## CRK proto-oncogene, adaptor protein (CRK) in Sus scrofa

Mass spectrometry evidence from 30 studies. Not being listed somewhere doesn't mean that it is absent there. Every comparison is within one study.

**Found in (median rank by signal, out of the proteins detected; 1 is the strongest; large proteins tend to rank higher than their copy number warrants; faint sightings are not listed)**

- endometrium [no. 42 of 5100 (1 study)]
- stomach fundus [no. 29 of 2400 (1 study)]
- ileum [no. 39 of 3300 (1 study)]
- duodenum [no. 48 of 3500 (1 study)]
- proximal colon [no. 50 of 3500 (1 study)]
- kidney [no. 59 of 3300 (1 study)]
- jejunum [no. 64 of 3500 (1 study)]
- cecum [no. 66 of 3500 (1 study)]
- distal colon [no. 65 of 3200 (1 study)]
- liver [no. 92 of 5600 (1 study)]
- lung [no. 95 of 4600 (1 study)]
- small intestine submucosa [no. 51 of 1300 (1 study)]
- stomach pylorus [no. 86 of 3000 (1 study)]
- IPEC-J2 cells (Sus scrofa with Salmonella enterica) [no. 85 of 2100 (1 study)]
- IPEC-J2 cells [no. 87 of 2000 (1 study)]
- heart [no. 94 of 1400 (1 study)]
- vocal fold [no. 160 of 1600 (1 study)]
- skeletal muscle [no. 120 of 780 (1 study)]
- breast [no. 210 of 2200 (1 study)]
- glomerulus [no. 190 of 1400 (1 study)]
- articular cartilage [no. 160 of 520 (1 study)]
- cerebral cortex [no. 710 of 4600 (1 study)]
- lung [no. 990 of 4200 (2 studies, 650 to 1300)]
- lung lower lobe [no. 920 of 3200 (1 study)]
- pancreas [no. 1300 of 6500 (2 studies, 1300 to 1400)]
- lung upper lobe [no. 970 of 2900 (1 study)]
- caudate nucleus [no. 1400 of 5100 (1 study)]
- pancreatic ductal organoids [no. 1800 of 8300 (1 study)]
- sperm [no. 880 of 1800 (1 study)]
- sperm [no. 940 of 1700 (1 study)]
- anterior pituitary cells [no. 1900 of 6400 (1 study)]
- airway leukocytes [no. 1400 of 2400 (1 study)]
- heart left ventricle [no. 1700 of 3500 (1 study)]
- longissimus dorsi muscle [no. 2300 of 5100 (1 study)]
- granulosa cells [no. 1800 of 3100 (1 study)]
- skeletal muscle [no. 1900 of 3000 (1 study)]
- pituitary gland [no. 3500 of 6400 (1 study)]

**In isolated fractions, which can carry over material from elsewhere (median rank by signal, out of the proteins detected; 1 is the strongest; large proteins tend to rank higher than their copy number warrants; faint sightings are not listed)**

- oviductal fluid, extracellular vesicles [no. 24 of 180 (1 study)]
- small intestine, decellularized extracellular matrix [no. 80 of 730 (1 study)]
- stomach, decellularized extracellular matrix [no. 170 of 660 (1 study)]
- seminal plasma, extracellular vesicles [no. 280 of 1200 (1 study)]

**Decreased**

- 6 months vs 0 months old, large-body Lijiang pigs [longissimus dorsi muscle of large-body Lijiang pigs]: 2.2-fold (n=3)
- 6 months vs 0 months old, small-body Lijiang pigs [longissimus dorsi muscle of small-body Lijiang pigs]: 1.8-fold (n=3)